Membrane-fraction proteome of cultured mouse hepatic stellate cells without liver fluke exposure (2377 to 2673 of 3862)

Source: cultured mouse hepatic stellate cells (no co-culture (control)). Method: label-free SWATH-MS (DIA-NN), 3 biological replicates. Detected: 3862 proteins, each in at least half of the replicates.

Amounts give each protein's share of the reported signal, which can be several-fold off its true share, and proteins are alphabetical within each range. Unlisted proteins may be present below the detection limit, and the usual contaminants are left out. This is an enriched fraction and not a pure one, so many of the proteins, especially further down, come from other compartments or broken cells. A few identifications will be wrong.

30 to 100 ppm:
symbol	protein	known_location
Ado	2-aminoethanethiol dioxygenase	
Arfip1	Arfaptin-1	Golgi
Atp6v0a2	V-type proton ATPase 116 kDa subunit a 2	cell membrane and endosome membrane
Cfap20	Cilia- and flagella-associated protein 20	nucleus and cytoplasm
Clcc1	Chloride channel CLIC-like protein 1	endoplasmic reticulum
Golga2	Golgin subfamily A member 2	Golgi and endoplasmic reticulum
Gosr2	Golgi SNAP receptor complex member 2	Golgi and endoplasmic reticulum
Gpaa1	GPI-anchor transamidase component GPAA1	endoplasmic reticulum
Hells	Lymphocyte-specific helicase	nucleus
Hook3	Protein Hook homolog 3	cytoplasm and cytoskeleton
Hprt1	Hypoxanthine-guanine phosphoribosyltransferase	cytoplasm
Jmjd6	Bifunctional arginine demethylase and lysyl-hydroxylase JMJD6	nucleus and nucleoplasm
Lonp2	Lon protease homolog 2, peroxisomal	peroxisome
Mpp1	55 kDa erythrocyte membrane protein	cell membrane and cell projection
Msh6	DNA mismatch repair protein Msh6	nucleus and chromosome
Mylk	Myosin light chain kinase, smooth muscle	cytoplasm and cell projection
Ncbp3	Nuclear cap-binding protein subunit 3	nucleus and cytoplasm
Neu1	Sialidase-1	lysosome and cell membrane
Nol6	Nucleolar protein 6	nucleus and nucleolus
Ptk7	Inactive tyrosine-protein kinase 7	membrane and cell junction
Pum1	Pumilio homolog 1	cytoplasm and p-body
Racgap1	Rac GTPase-activating protein 1	nucleus and cytoplasm
Rrm1	Ribonucleoside-diphosphate reductase large subunit	cytoplasm
Spg21	Maspardin	cytoplasm
Stau1	Double-stranded RNA-binding protein Staufen homolog 1	cytoplasm and rough endoplasmic reticulum
Thoc1	THO complex subunit 1	nucleus and nucleoplasm
Tmem209	Transmembrane protein 209	membrane and nucleus
Utp3	Something about silencing protein 10	nucleus and nucleolus
Wdr74	WD repeat-containing protein 74	nucleus and nucleolus

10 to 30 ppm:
gene	description	known_location
Aacs	Acetoacetyl-CoA synthetase	cytoplasm and cytosol
Aars2	Alanine--tRNA ligase, mitochondrial	mitochondrion
Aatf	Protein AATF	nucleus and nucleolus
Abi1	Abl interactor 1	cytoplasm and nucleus
Acbd5	Acyl-CoA-binding domain-containing protein 5	peroxisome
Adam17	Disintegrin and metalloproteinase domain-containing protein 17	cell membrane and secreted
Adh5	Alcohol dehydrogenase class-3	cytoplasm
Adrm1	Proteasomal ubiquitin receptor ADRM1	cytoplasm and nucleus
Aga	N(4)-(beta-N-acetylglucosaminyl)-L-asparaginase	lysosome
Agpat4	1-acyl-sn-glycerol-3-phosphate acyltransferase delta	endoplasmic reticulum
Aip	AH receptor-interacting protein	cytoplasm
Aldh1a1	Aldehyde dehydrogenase 1A1	cytoplasm and cytosol
Antxr2	Anthrax toxin receptor 2	membrane
Aph1a	Gamma-secretase subunit APH-1A	endoplasmic reticulum and Golgi
Apoo	MICOS complex subunit Mic26	mitochondrion and endoplasmic reticulum
Arfgap2	ADP-ribosylation factor GTPase-activating protein 2	cytoplasm and Golgi
Arhgap1	Rho GTPase-activating protein 1	cytoplasm
Arl2	ADP-ribosylation factor-like protein 2	mitochondrion and cytoplasm
Arl6ip1	ADP-ribosylation factor-like protein 6-interacting protein 1	endomembrane system and endoplasmic reticulum
Atxn10	Ataxin-10	cytoplasm and perinuclear region
B4galt1	Beta-1,4-galactosyltransferase 1	Golgi and cell membrane
Bin1	Myc box-dependent-interacting protein 1	nucleus and cytoplasm
Btf3	Transcription factor BTF3	cytoplasm and nucleus
Bzw2	eIF5-mimic protein 1	cytoplasm
C1d	Nuclear nucleic acid-binding protein C1D	nucleus and cytoplasm
Cab39	Calcium-binding protein 39	cytoplasm
Cant1	Soluble calcium-activated nucleotidase 1	endoplasmic reticulum and Golgi
Cars1	Cysteine--tRNA ligase, cytoplasmic	cytoplasm
Cbfb	Core-binding factor subunit beta	nucleus
Ccdc71	Coiled-coil domain-containing protein 71	
Ccdc86	Coiled-coil domain-containing protein 86	nucleus and chromosome
Cdc23	Cell division cycle protein 23 homolog	
Cdc42bpb	Serine/threonine-protein kinase MRCK beta	cytoplasm and cell membrane
Cdc73	Parafibromin	nucleus
Cdk7	Cyclin-dependent kinase 7	nucleus and cytoplasm
Cds2	Phosphatidate cytidylyltransferase 2	endoplasmic reticulum
Cemip	Cell migration-inducing and hyaluronan-binding protein	nucleus and cytoplasm
Cggbp1	CGG triplet repeat-binding protein 1	nucleus
Chchd1	Small ribosomal subunit protein mS37	mitochondrion and nucleus
Chordc1	Cysteine and histidine-rich domain-containing protein 1	
Clp1	Polyribonucleotide 5'-hydroxyl-kinase Clp1	nucleus
Cluh	Clustered mitochondria protein homolog	cytoplasm and cytoplasmic granule
Cmss1	Protein CMSS1	
Cnnm4	Metal transporter CNNM4	cell membrane
Cnot1	CCR4-NOT transcription complex subunit 1	cytoplasm and p-body
Cobll1	Cordon-bleu protein-like 1	
Col4a2	Collagen alpha-2(IV) chain	secreted and extracellular space
Col8a1	Collagen alpha-1(VIII) chain	secreted and extracellular space
Cops6	COP9 signalosome complex subunit 6	cytoplasm and nucleus
Cops7a	COP9 signalosome complex subunit 7a	cytoplasm and nucleus
Coq6	Ubiquinone biosynthesis monooxygenase COQ6, mitochondrial	mitochondrion and Golgi
Cox19	Cytochrome c oxidase assembly protein COX19	cytoplasm and cytosol
Csnk1d	Casein kinase I isoform delta	cytoplasm and nucleus
Ctbp1	C-terminal-binding protein 1	cytoplasm and nucleus
Ctbp2	C-terminal-binding protein 2	nucleus and synapse
Cul1	Cullin-1	
Cwc15	Spliceosome-associated protein CWC15 homolog	nucleus
Daglb	Diacylglycerol lipase-beta	cell membrane
Dcaf8	DDB1- and CUL4-associated factor 8	nucleus and cytoplasm
Dctn6	Dynactin subunit 6	cytoplasm and cytoskeleton
Dnajb1	DnaJ homolog subfamily B member 1	cytoplasm and nucleus
Dnajc25	DnaJ homolog subfamily C member 25	membrane
Dnajc9	DnaJ homolog subfamily C member 9	nucleus and cytoplasm
Drg2	Developmentally-regulated GTP-binding protein 2	nucleus and cytoplasm
Dync1li2	Cytoplasmic dynein 1 light intermediate chain 2	cytoplasm and cytoskeleton
Dysf	Dysferlin	cell membrane and sarcolemma
Echdc1	Ethylmalonyl-CoA decarboxylase	cytoplasm and cytosol
Echdc2	Enoyl-CoA hydratase domain-containing protein 2, mitochondrial	mitochondrion
Ecm1	Extracellular matrix protein 1	secreted and extracellular space
Ehd4	EH domain-containing protein 4	early endosome membrane and recycling endosome membrane
Eif1a/Eif1ax	Eukaryotic translation initiation factor 1A	cytoplasm
Eif2a	Eukaryotic translation initiation factor 2A	
Elac2	Zinc phosphodiesterase ELAC protein 2	mitochondrion and nucleus
Elp1	Elongator complex protein 1	cytoplasm and nucleus
Emc4	ER membrane protein complex subunit 4	endoplasmic reticulum
Enpp4	Bis(5'-adenosyl)-triphosphatase enpp4	cell membrane
Epdr1	Mammalian ependymin-related protein 1	lysosome and secreted
Eps8	Epidermal growth factor receptor kinase substrate 8	cytoplasm and cell cortex
Esf1	ESF1 homolog	nucleus and nucleolus
Exog	Nuclease EXOG, mitochondrial	mitochondrion
Exosc7	Exosome complex exonuclease RRP42	nucleus and nucleolus
FAM120A	Constitutive coactivator of PPAR-gamma-like protein 1	cytoplasm and cell membrane
Fam234a	Protein FAM234A	membrane
Fam3a	Protein FAM3A	secreted
Fars2	Phenylalanine--tRNA ligase, mitochondrial	mitochondrion
Fbxo6	F-box only protein 6	cytoplasm
Fnbp4	Formin-binding protein 4	
Gabarapl2	Gamma-aminobutyric acid receptor-associated protein-like 2	cytoplasmic vesicle and autophagosome
Gak	Cyclin-G-associated kinase	cytoplasm and perinuclear region
Galk1	Galactokinase	
Gdpd1	Lysophospholipase D GDPD1	cytoplasm and membrane
Gfus	GDP-L-fucose synthase	
Glrx3	Glutaredoxin-3	cytoplasm and cytosol
Golga5	Golgin subfamily A member 5	Golgi
Gpc6	Glypican-6	cell membrane and secreted
Gpkow	G-patch domain and KOW motifs-containing protein	nucleus
Grb10	Growth factor receptor-bound protein 10	cytoplasm
Grhpr	Glyoxylate reductase/hydroxypyruvate reductase	
Gsk3b	Glycogen synthase kinase-3 beta	cytoplasm and nucleus
Gstm1	Glutathione S-transferase Mu 1	cytoplasm
Gtf2f1	General transcription factor IIF subunit 1	nucleus
Hat1	Histone acetyltransferase type B catalytic subunit	nucleus and mitochondrion
Hip1	Huntingtin-interacting protein 1	cytoplasm and nucleus
Hmgcs1	Hydroxymethylglutaryl-CoA synthase, cytoplasmic	cytoplasm
Hp1bp3	Heterochromatin protein 1-binding protein 3	nucleus and chromosome
Hscb	Iron-sulfur cluster co-chaperone protein HscB	cytoplasm and mitochondrion
Idh1	Isocitrate dehydrogenase [NADP] cytoplasmic	cytoplasm and cytosol
Ints7	Integrator complex subunit 7	nucleus and chromosome
Ipo4	Importin-4	cytoplasm and nucleus
Irf2bp2	Interferon regulatory factor 2-binding protein 2	cytoplasm and nucleus
Isca2	Iron-sulfur cluster assembly 2 homolog, mitochondrial	mitochondrion
Itprip	Inositol 1,4,5-trisphosphate receptor-interacting protein	cell membrane and nucleus
Jagn1	Protein jagunal homolog 1	endoplasmic reticulum
Jam3	Junctional adhesion molecule C	cell membrane and cell junction
Kdelr2	ER lumen protein-retaining receptor 2	endoplasmic reticulum and Golgi
Kif1c	Kinesin-like protein KIF1C	cytoplasm and cytoskeleton
Kif20a	Kinesin-like protein KIF20A	Golgi and cytoplasm
Kri1	Protein KRI1 homolog	
Lactb2	Endoribonuclease LACTB2	mitochondrion
Lman2l	VIP36-like protein	endoplasmic reticulum and Golgi
Lmf1	Lipase maturation factor 1	endoplasmic reticulum
Lrrfip1	Leucine-rich repeat flightless-interacting protein 1	nucleus and cytoplasm
Mak16	Protein MAK16 homolog	nucleus and nucleolus
Map4k4	Mitogen-activated protein kinase kinase kinase kinase 4	cytoplasm
Mcfd2	Multiple coagulation factor deficiency protein 2 homolog	endoplasmic reticulum and Golgi
Mdc1	Mediator of DNA damage checkpoint protein 1	nucleus and chromosome
Med15	Mediator of RNA polymerase II transcription subunit 15	cytoplasm and nucleus
Mff	Mitochondrial fission factor	mitochondrion and peroxisome
Mfn2	Mitofusin-2	mitochondrion
Mfsd1	Lysosomal dipeptide transporter MFSD1	lysosome
Mgrn1	E3 ubiquitin-protein ligase MGRN1	early endosome and cytoplasm
Mphosph10	U3 small nucleolar ribonucleoprotein protein MPP10	nucleus and nucleolus
Mpp2	MAGUK p55 subfamily member 2	cell projection and dendrite
Mrpl20	Large ribosomal subunit protein bL20m	mitochondrion
Mrpl48	Large ribosomal subunit protein mL48	mitochondrion
Msln	Mesothelin	cell membrane and Golgi
Mtfr1l	Mitochondrial fission regulator 1-like	mitochondrion
Myo1d	Unconventional myosin-Id	cytoplasm and perikaryon
Naa25	N-alpha-acetyltransferase 25, NatB auxiliary subunit	cytoplasm
Nampt	Nicotinamide phosphoribosyltransferase	nucleus and cytoplasm
Ncoa5	Nuclear receptor coactivator 5	nucleus
Nek7	Serine/threonine-protein kinase Nek7	nucleus and cytoplasm
Nelfcd	Negative elongation factor D	nucleus
Nkap	NF-kappa-B-activating protein	nucleus
Noa1	Nitric oxide-associated protein 1	mitochondrion
Nop53	Ribosome biogenesis protein NOP53	nucleus and nucleolus
Nop9	Nucleolar protein 9	
Notch2	Neurogenic locus notch homolog protein 2	cell membrane and nucleus
Nsmce2	E3 SUMO-protein ligase NSE2	nucleus and chromosome
Nsrp1	Nuclear speckle splicing regulatory protein 1	nucleus
Nutf2	Nuclear transport factor 2	cytoplasm and cytosol
Paf1	RNA polymerase II-associated factor 1 homolog	nucleus
Pak2	Serine/threonine-protein kinase PAK 2	cytoplasm and nucleus
Parp1	Poly [ADP-ribose] polymerase 1	chromosome and nucleus
Pcyt1a	Choline-phosphate cytidylyltransferase A	cytoplasm and cytosol
Pdk1	[Pyruvate dehydrogenase (acetyl-transferring)] kinase isozyme 1, mitochondrial	mitochondrion
Pdpr	Pyruvate dehydrogenase phosphatase regulatory subunit, mitochondrial	mitochondrion
Pgp	Glycerol-3-phosphate phosphatase	
Piezo1	Piezo-type mechanosensitive ion channel component 1	endoplasmic reticulum and cell membrane
Pigk	GPI-anchor transamidase	endoplasmic reticulum
Pigt	GPI-anchor transamidase component PIGT	endoplasmic reticulum
Pip4p1	Type 1 phosphatidylinositol 4,5-bisphosphate 4-phosphatase	late endosome membrane and lysosome
Pitpna	Phosphatidylinositol transfer protein alpha isoform	cytoplasm and nucleus
Plxna1	Plexin-A1	cell membrane
Pola2	DNA polymerase alpha subunit B	nucleus
Polr2b	DNA-directed RNA polymerase II subunit RPB2	nucleus
Polr2h	DNA-directed RNA polymerases I, II, and III subunit RPABC3	nucleus and nucleolus
Ppp2r5c	Serine/threonine-protein phosphatase 2A 56 kDa regulatory subunit gamma isoform	nucleus and chromosome
Ppt1	Palmitoyl-protein thioesterase 1	lysosome and secreted
Ppt2	Lysosomal thioesterase PPT2	lysosome
Prkag1	5'-AMP-activated protein kinase subunit gamma-1	
Prkar2a	cAMP-dependent protein kinase type II-alpha regulatory subunit	cytoplasm and cell membrane
Prrc1	Protein PRRC1	Golgi and cytoplasm
Psme2	Proteasome activator complex subunit 2	
Ptbp3	Polypyrimidine tract-binding protein 3	
Ptcd1	Pentatricopeptide repeat-containing protein 1, mitochondrial	mitochondrion
Ptcd2	Pentatricopeptide repeat-containing protein 2, mitochondrial	mitochondrion
Ptrh1	Probable peptidyl-tRNA hydrolase	
Pus1	Pseudouridylate synthase 1 homolog	nucleus and cytoplasm
Qrsl1	Glutamyl-tRNA(Gln) amidotransferase subunit A, mitochondrial	mitochondrion
Rab4a	Ras-related protein Rab-4A	membrane and cytoplasm
Rai14	Ankycorbin	cytoplasm and cytoskeleton
Ranbp3	Ran-binding protein 3	cytoplasm and nucleus
Rbm19	Probable RNA-binding protein 19	nucleus and nucleolus
Rbm22	Pre-mRNA-splicing factor RBM22	nucleus and cytoplasm
Rbm27	RNA-binding protein 27	cytoplasm and nucleus
Rbm5	RNA-binding protein 5	nucleus
Rbm7	RNA-binding protein 7	nucleus and nucleoplasm
Rcl1	RNA 3'-terminal phosphate cyclase-like protein	nucleus and nucleolus
Rdh13	Retinol dehydrogenase 13	mitochondrion
Rdh14	Retinol dehydrogenase 14	
Rell1	RELT-like protein 1	cell membrane
Renbp	N-acylglucosamine 2-epimerase	
Retreg2	Reticulophagy regulator 2	endoplasmic reticulum
Rmdn3	Regulator of microtubule dynamics protein 3	mitochondrion and cytoplasm
rp9	Retinitis pigmentosa 9 protein homolog	nucleus
Rpf1	Ribosome production factor 1	nucleus and nucleolus
Rpp30	Ribonuclease P protein subunit p30	nucleus and nucleolus
Rprd1b	Regulation of nuclear pre-mRNA domain-containing protein 1B	nucleus
Rpusd4	Pseudouridylate synthase RPUSD4, mitochondrial	mitochondrion and nucleus
Rrm2	Ribonucleoside-diphosphate reductase subunit M2	cytoplasm and nucleus
Rsl24d1	Probable ribosome biogenesis protein RLP24	nucleus and nucleolus
Saraf	Store-operated calcium entry-associated regulatory factor	endoplasmic reticulum
Sdf4	45 kDa calcium-binding protein	Golgi
Sec23a	Protein transport protein Sec23A	cytoplasmic vesicle and copii-coated vesicle membrane
Sec23b	Protein transport protein Sec23B	cytoplasmic vesicle and copii-coated vesicle membrane
Sec23ip	SEC23-interacting protein	cytoplasmic vesicle and copii-coated vesicle membrane
Selenof	Selenoprotein F	endoplasmic reticulum
Septin9	Septin-9	cytoplasm and cytoskeleton
Slc25a17	Peroxisomal membrane protein PMP34	cytoplasm and peroxisome
Slc35b1	Solute carrier family 35 member B1	endoplasmic reticulum
Slc39a10	Zinc transporter ZIP10	cell membrane and apical cell membrane
Slc39a11	Zinc transporter ZIP11	cell membrane and nucleus
Slc9a6	Sodium/hydrogen exchanger 6	endosome membrane and recycling endosome membrane
Smc4	Structural maintenance of chromosomes protein 4	nucleus and cytoplasm
Smpdl3b	Acid sphingomyelinase-like phosphodiesterase 3b	secreted and cell membrane
Snta1	Alpha-1-syntrophin	cell membrane and sarcolemma
Snx6	Sorting nexin-6	early endosome membrane and cytoplasmic vesicle
Srfbp1	Serum response factor-binding protein 1	cytoplasm and perinuclear region
Srp14	Signal recognition particle 14 kDa protein	cytoplasm
Srp72	Signal recognition particle subunit SRP72	
Stbd1	Starch-binding domain-containing protein 1	preautophagosomal structure membrane and endoplasmic reticulum
Stk24	Serine/threonine-protein kinase 24	cytoplasm and nucleus
Stk3	Serine/threonine-protein kinase 3	cytoplasm and nucleus
Stxbp2	Syntaxin-binding protein 2	
Stxbp3	Syntaxin-binding protein 3	cytoplasm and cytosol
Tacc1	Transforming acidic coiled-coil-containing protein 1	cytoplasm and nucleus
Tbl1x	F-box-like/WD repeat-containing protein TBL1X	nucleus
Timm29	Mitochondrial import inner membrane translocase subunit Tim29	mitochondrion
Timp1	Metalloproteinase inhibitor 1	secreted
Tjp1	Tight junction protein 1	cell membrane and cell junction
Tm9sf1	Transmembrane 9 superfamily member 1	lysosome and cytoplasmic vesicle
Tmem106a	Transmembrane protein 106A	cell membrane
Tmem242	Transmembrane protein 242	mitochondrion
Tmem254	Transmembrane protein 254	membrane
Tmem98	Transmembrane protein 98	endoplasmic reticulum and cell membrane
Tor1a	Torsin-1A	endoplasmic reticulum and nucleus
Tor2a	Torsin-2A	endoplasmic reticulum
transcript=maker-scaffold10x_205_pilon-snap-gene-0.63-mRNA-1		
transcript=maker-scaffold10x_53_pilon-snap-gene-0.55-mRNA-1		
transcript=maker-scaffold10x_83_pilon-snap-gene-0.205-mRNA-1		
Tsnax	Translin-associated protein X	cytoplasm and perinuclear region
Tubb2b	Tubulin beta-2B chain	cytoplasm and cytoskeleton
Txnrd1	Thioredoxin reductase 1, cytoplasmic	cytoplasm
Uba2	SUMO-activating enzyme subunit 2	cytoplasm and nucleus
Ubqln2	Ubiquilin-2	cytoplasm and nucleus
Ubtd2	Ubiquitin domain-containing protein 2	cytoplasm
Umps	Uridine 5'-monophosphate synthase	
Uqcc1	Ubiquinol-cytochrome c reductase complex assembly factor 1	mitochondrion and cytoplasmic vesicle
Use1	Vesicle transport protein USE1	endoplasmic reticulum
Usp10	Ubiquitin carboxyl-terminal hydrolase 10	cytoplasm and nucleus
Usp13	Ubiquitin carboxyl-terminal hydrolase 13	cytoplasm
Usp4	Ubiquitin carboxyl-terminal hydrolase 4	cytoplasm and nucleus
Usp5	Ubiquitin carboxyl-terminal hydrolase 5	cytoplasm and stress granule
Usp9x	Ubiquitin carboxyl-terminal hydrolase 9X	cytoplasm and cytosol
Vac14	Protein VAC14 homolog	endosome membrane and microsome membrane
Vat1l	Synaptic vesicle membrane protein VAT-1 homolog-like	
Vcan	Versican core protein	secreted and extracellular space
Vldlr	Very low-density lipoprotein receptor	membrane and clathrin-coated pit
Vps18	Vacuolar protein sorting-associated protein 18 homolog	late endosome membrane and lysosome
Vps26b	Vacuolar protein sorting-associated protein 26B	cytoplasm and membrane
Vti1a	Vesicle transport through interaction with t-SNAREs homolog 1A	Golgi
Wars1	Tryptophan--tRNA ligase, cytoplasmic	cytoplasm
Wnk1	Serine/threonine-protein kinase WNK1	cytoplasm and nucleus
Xpnpep1	Xaa-Pro aminopeptidase 1	cytoplasm and cytosol
Xpo5	Exportin-5	nucleus and cytoplasm
Zc3hc1	Zinc finger C3HC-type protein 1	nucleus
Znrd2	Protein ZNRD2	cytoplasm